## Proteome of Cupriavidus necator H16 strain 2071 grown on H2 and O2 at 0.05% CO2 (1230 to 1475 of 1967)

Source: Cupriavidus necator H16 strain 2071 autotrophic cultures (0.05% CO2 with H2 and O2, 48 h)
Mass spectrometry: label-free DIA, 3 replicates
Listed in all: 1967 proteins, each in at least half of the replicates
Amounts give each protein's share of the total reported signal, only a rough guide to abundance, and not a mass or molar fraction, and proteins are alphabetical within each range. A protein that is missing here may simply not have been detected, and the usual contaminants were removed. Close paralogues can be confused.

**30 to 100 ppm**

| gene | protein |
| --- | --- |
| aarF | Probable protein kinase UbiB |
| acaD | Acyl-CoA dehydrogenase |
| acoD | Acetaldehyde dehydrogenase 2 |
| acrA3 | Cation/multidrug efflux system, mebrane-fusion component |
| aroL | Shikimate kinase |
| asdA | Aminotransferase |
| atpB | ATP synthase subunit a |
| bdxB | Benzoyl-CoA oxygenase component B |
| bioC | Malonyl-[acyl-carrier protein] O-methyltransferase |
| bkdA1 | Pyruvate dehydrogenase E1 component subunit alpha |
| bkdA2 | 2-Oxoisovalerate dehydrogenase E1 component,beta subunit |
| bolA | Predicted transcriptional regulator, BolA superfamily |
| catB1 | Chloromuconate cycloisomerase |
| cB | DNA helicase |
| cbbYP | Protein CbbY, plasmid |
| cJ | Single-stranded-DNA-specific exonuclease RecJ |
| cobD | Cobalamin biosynthesis protein CobD |
| cobT | Nicotinate-nucleotide--dimethylbenzimidazole phosphoribosyltransferase |
| copR | Response regulator of copper response,OmpR-family |
| coq7 | 3-demethoxyubiquinol 3-hydroxylase |
| coxE2 | Protein containing von Willebrand factor type A(VWA) domain |
| coxM | Cytochrome-c oxidase |
| cR | Multifunctional fusion protein |
| ctaE | Cytochrome-c oxidase |
| cyoA1 | Ubiquinol oxidase subunit 2 |
| cyoB1 | Bo3-type quinol oxidase, subunit I |
| dcd | dCTP deaminase |
| dppB1 | ABC-type transporter, permease component: PepT family |
| dsbD | Thiol:disulfide interchange protein DsbD |
| edd1 | Phosphogluconate dehydratase |
| exbB1 | Biopolymer transport protein |
| fabI2 | Enoyl-[acyl-carrier-protein] reductase |
| folB | Dihydroneopterin aldolase |
| folK | 2-amino-4-hydroxy-6-hydroxymethyldihydropteridine pyrophosphokinase |
| frnE | Predicted dithiol-disulfide isomerase |
| ftsK | DNA segregation ATPase ftsk/spoIIIE proteins |
| galM | Aldose 1-epimerase |
| glcD1 | Glycolate oxidase subunit GlcD |
| glcD2 | Glycolate oxidase subunit GlcD |
| gloB2 | Hydroxyacylglutathione hydrolase |
| gloB3 | Hydroxyacylglutathione hydrolase |
| groELb | 60 kDa chaperonin |
| gspG | Type II secretion system core protein G |
| H16_A0072 | 2-Keto-4-pentenoate hydratase/2-oxohepta-3-ene-1,7-dioic acid hydratase |
| H16_A0073 | Putative peptidase, M20D subfamily |
| H16_A0145 | Transcriptional regulator, IclR-family |
| H16_A0158 | DUF1840 domain-containing protein |
| H16_A0193 | Putative GTPase (G3E family) |
| H16_A0197 | Predicted hydrolase or acyltransferase |
| H16_A0204 | Copper chaperone PCu(A)C |
| H16_A0223 | Exodeoxyribonuclease III |
| H16_A0251 | Predicted nucleoside-diphosphate-sugar epimerase |
| H16_A0281 | Diadenosine tetraphosphate (Ap4A) hydrolase |
| H16_A0301 | Predicted hydrolase of the alpha/beta superfamily |
| H16_A0308 | Lipoprotein |
| H16_A0390 | LPS export ABC transporter periplasmic protein LptC |
| H16_A0413 | Transcriptional regulator, GlvR-family |
| H16_A0432 | Uncharacterized MobA-related protein |
| H16_A0452 | DUF502 domain-containing protein |
| H16_A0481 | Predicted redox protein, regulator of disulfide-bond formation |
| H16_A0507 | Nucleoside-diphosphate-sugar pyrophosphorylase |
| H16_A0563 | Probable extra-cytoplasmic solute receptor |
| H16_A0668 | RNA-binding protein |
| H16_A0681 | ABC_trans_aux domain-containing protein |
| H16_A0689 | Predicted ornithine cyclodeaminase |
| H16_A0771 | ABC-type transporter, periplasmic component: PAAT family |
| H16_A0790 | DUF2059 domain-containing protein |
| H16_A0810 | Enoyl-CoA hydratase/carnithine racemase |
| H16_A0855 | Transcriptional regulator, TetR/AcrR-family |
| H16_A0883 | Uncharacterized protein |
| H16_A0906 | Alkylhydroperoxidase |
| H16_A0925 | 2,5-dihydroxypyridine 5,6-dioxygenase |
| H16_A0960 | Uncharacterized protein |
| H16_A0989 | Lipoprotein |
| H16_A0996 | FAD/FMN-containing dehydrogenase |
| H16_A1018 | Transcriptional regulator, LysR-family |
| H16_A1024 | DUF924 domain-containing protein |
| H16_A1065 | NTP pyrophosphohydrolase |
| H16_A1101 | Enoyl-CoA hydratase/carnithine racemase |
| H16_A1110 | Probable extra-cytoplasmic solute receptor |
| H16_A1187 | DUF1330 domain-containing protein |
| H16_A1360 | Probable extra-cytoplasmic solute receptor |
| H16_A1400 | Predicted oxidoreductase, aldo/keto reductase family |
| H16_A1458 | GNAT family N-acetyltransferase |
| H16_A1519 | Acyl-CoA synthetase (AMP-forming)/AMP-acid ligase II |
| H16_A1520 | ABC-type transporter, periplasmic component: HAAT family |
| H16_A1530 | Acyl-CoA dehydrogenase |
| H16_A1536 | SDR family oxidoreductase |
| H16_A1552 | Predicted phosphatase homolog to the C-terminal domain of histone macroH2A1 |
| H16_A1601 | Haloacid dehalogenase-like hydrolase |
| H16_A1648 | Glutathione S-transferase |
| H16_A1649 | 3-Demethylubiquinone-9 3-methyltransferase |
| H16_A1713 | Acetyl-CoA acetyltransferase |
| H16_A1926 | DUF1993 domain-containing protein |
| H16_A1973 | Acetyl/propionyl-CoA carboxylase,carboxyltransferase subunit |
| H16_A1974 | Acetyl/propionyl-CoA carboxylase, alpha subunit |
| H16_A1994 | DUF883 domain-containing protein |
| H16_A2040 | 23S rRNA methyltransferase |
| H16_A2219 | Transcriptional regulator, LysR-family |
| H16_A2303 | Probable extra-cytoplasmic solute receptor |
| H16_A2310 | Putative transcriptional regulator (Ypuh-like) |
| H16_A2365 | DUF4115 domain-containing protein |
| H16_A2387 | Transcriptional regulator, LysR-family |
| H16_A2504 | Transcriptional regulator, DeoR-family |
| H16_A2514 | Uncharacterized protein |
| H16_A2573 | 7-methyl-GTP pyrophosphatase |
| H16_A2577 | Predicted phosphatase |
| H16_A2643 | Spermidine synthase |
| H16_A2649 | Universal stress protein, UspA family |
| H16_A2657 | Predicted metal-dependent hydrolase related to alanyl-tRNA synthetase HxxxH domain |
| H16_A2663 | Glutathione S-transferase |
| H16_A2706 | UPF0307 protein H16_A2706 |
| H16_A2760 | Predicted redox protein, regulator of disulfide-bond formation |
| H16_A2764 | Ribulose-5-phosphate 4-epimerase or related epimerase/aldolase |
| H16_A2768 | Predicted membrane-bound protease subunit |
| H16_A2775 | Hypothetical membrane spanning protein |
| H16_A2795 | Thioredoxin domain-containing protein |
| H16_A2821 | Hypothetical membrane spanning protein |
| H16_A2926 | TRAP-type transporter, small permease component |
| H16_A2979 | Enoyl-CoA hydratase/isomerase |
| H16_A2980 | Probable extra-cytoplasmic solute receptor |
| H16_A3020 | ABC-type transporter, ATPase component: NitT family |
| H16_A3055 | VOC domain-containing protein |
| H16_A3071 | Putative acetyltransferase protein |
| H16_A3090 | Cobalamin adenosyltransferase |
| H16_A3149 | Ribosomal RNA small subunit methyltransferase E |
| H16_A3169 | Thioredoxin-like protein |
| H16_A3248 | Hypothetical periplasmic protein |
| H16_A3285 | Probable extra-cytoplasmic solute receptor |
| H16_A3331 | Thiol:disulfide interchange protein |
| H16_A3525 | DUF1835 domain-containing protein |
| H16_A3592 | Short chain dehydrogenase |
| H16_A3603 | Putative neutral zinc metallopeptidase |
| H16_A3682 | Putative methyltransferase |
| H16_B0140 | Transcriptional regulator, IclR-family |
| H16_B0166 | Potassium channel protein |
| H16_B0167 | Transcriptional regulator, IclR-family |
| H16_B0171 | Conserved hypothetical membrane protein |
| H16_B0332 | NADPH:quinone reductase or related Zn-dependent oxidoreductase |
| H16_B0343 | Hydrolase |
| H16_B0449 | NADP-specific glutamate dehydrogenase |
| H16_B0520 | Conserved hypothetical membrane protein |
| H16_B0676 | Acyl-CoA dehydrogenase |
| H16_B0759 | Acetyl-CoA acetyltransferase |
| H16_B0960 | Iron-sulfur cluster carrier protein |
| H16_B1142 | NADH:flavin oxidoreductase / NADH oxidase family |
| H16_B1184 | Siderophore-interacting protein |
| H16_B1186 | Aspartate/tyrosine/aromatic aminotransferase |
| H16_B1188 | Enoyl-CoA hydratase/isomerase |
| H16_B1197 | Alkyldihydroxyacetonephosphate synthase |
| H16_B1202 | Aldo/keto oxidoreductase |
| H16_B1237 | CreA protein |
| H16_B1269 | Cupin_2 domain-containing protein |
| H16_B1449 | Predicted acyl-CoA transferase/carnitine dehydratase |
| H16_B1450 | Probable extra-cytoplasmic solute receptor |
| H16_B1587 | Hypothetical membrane associated protein |
| H16_B1640 | Glycosyltransferase involved in cell wall biogenesis |
| H16_B1642 | dTDP-glucose 4-6-dehydratase |
| H16_B1645 | 3-dmu-9_3-mt domain-containing protein |
| H16_B1763 | 2-Nitropropane dioxygenase |
| H16_B2025 | Cold shock protein, DNA-binding |
| H16_B2034 | Uncharacterized protein |
| H16_B2075 | DUF2950 domain-containing protein |
| H16_B2076 | Integral membrane protein |
| H16_B2128 | FOG: PAS/PAC domain |
| H16_B2136 | Vanillate O-demethylase oxidoreductase VanB |
| H16_B2143 | TRAP-type transporter, periplasmic component |
| H16_B2172 | Radical SAM core domain-containing protein |
| H16_B2178 | Peptidyl-prolyl cis-trans isomerase |
| H16_B2196 | Hypothetical secreted protein containing a LysM domain |
| H16_B2197 | Response regulator, OmpR-family |
| H16_B2199 | Lipopolysaccharide N-acetylglucosaminyl transferase |
| H16_B2200 | Lipopolysaccharide N-acetylglucosaminyl transferase |
| H16_B2201 | PelD_GGDEF domain-containing protein |
| H16_B2205 | Cold shock protein, DNA-binding |
| H16_B2250 | Glycosyl hydrolase |
| H16_B2304 | Hypothetical lipoprotein |
| H16_B2509 | Dehydrogenase (Flavoprotein) |
| H16_B2561 | Lactate dehydrogenase or related dehydrogenase |
| H16_B2579 | Cold shock protein, DNA-binding |
| hemH | Ferrochelatase |
| hflX | GTPase HflX |
| hldC | D-glycero-beta-D-manno-heptose 1-phosphate adenylyltransferase |
| holA | DNA polymerase III subunit delta |
| holB | DNA polymerase III delta prime subunit |
| hoxO | Hydrogenase expression/formation protein HoxO |
| hrpA | ATP-dependent helicase |
| hypA | Hydrogenase maturation factor HypA |
| hypC | Hydrogenase maturation factor HypC |
| iscU | Iron-sulfur cluster assembly scaffold protein IscU |
| ispA | Geranylgeranyl pyrophosphate synthase |
| ispE | 4-diphosphocytidyl-2-C-methyl-D-erythritol kinase |
| ivd2 | Isovaleryl-CoA dehydrogenase |
| kdgK | 2-Keto-3-deoxygluconate kinase |
| lexA | LexA repressor |
| lldP1 | L-lactate permease |
| maiA | Maleate isomerase |
| manB1 | Phosphomannomutase |
| mcd | Malonyl-CoA decarboxylase Malonyl-CoA decarboxylase |
| metXS | Homoserine O-succinyltransferase |
| nadK | NAD kinase |
| narH2 | Respiratory nitrate reductase beta chain (NarH) |
| nit | Nitrilase |
| norB | Nitric oxide reductase qNor type |
| ntrB | Histidine kinase |
| ntrY | Histidine kinase |
| nuoH | NADH-quinone oxidoreductase subunit H |
| otsB | Trehalose 6-phosphate phosphatase |
| phaB3 | Acetoacetyl-CoA reductase |
| phaR | Transcriptional regulator of phasin expression |
| phaZ1 | Intracellular poly(3-hydroxybutyrate) depolymerase |
| PHG110 | Peptidase_S8 domain-containing protein |
| phhA | Phenylalanine-4-hydroxylase |
| pilH | Type IV pilus response regulator PilH |
| plsX | Phosphate acyltransferase |
| prmA | Ribosomal protein L11 methyltransferase |
| prpB | 2-methylisocitrate lyase |
| pstS | Phosphate-binding protein PstS |
| purN | Phosphoribosylglycinamide formyltransferase |
| pyc | Pyruvate carboxylase |
| rad3 | Putative ATP-dependent helicase |
| radA | DNA repair protein RadA |
| rdgC | Recombination-associated protein RdgC |
| ribA | GTP cyclohydrolase-2 |
| rluA1 | Pseudouridine synthase |
| rpmC | Large ribosomal subunit protein uL29 |
| rpmI | Large ribosomal subunit protein bL35 |
| rpoE1 | RNA polymerase sigma factor |
| rppH | RNA pyrophosphohydrolase |
| rsuA2 | Pseudouridine synthase |
| ruvB | Holliday junction branch migration complex subunit RuvB |
| sbm1 | Fused isobutyryl-CoA mutase |
| soxA | SoxAX cytochrome complex subunit A |
| sspB | Stringent starvation protein B |
| tadG2a | Flp pilus assembly protein TadG |
| tatA | Sec-independent protein translocase protein TatA |
| tdcB | Threonine deaminase |
| thiL | Thiamine-monophosphate kinase |
| tolQ | Biopolymer transport channel protein |
| ttg2A | ABC-type transporter, ATPase component involved in toluene tolerance |
| ttg2C | ABC-type transporter, periplasmic component involved in toluene tolerance |
| ubiD | 3-octaprenyl-4-hydroxybenzoate carboxy-lyase |
| ubiE2 | Ubiquinone/menaquinone biosynthesis methyltransferase |
| ugpE | sn-glycerol-3-phosphate transport system permease protein UgpE |
| ycaC | YcaC related amidohydrolase |
| zwf1 | Glucose-6-phosphate 1-dehydrogenase |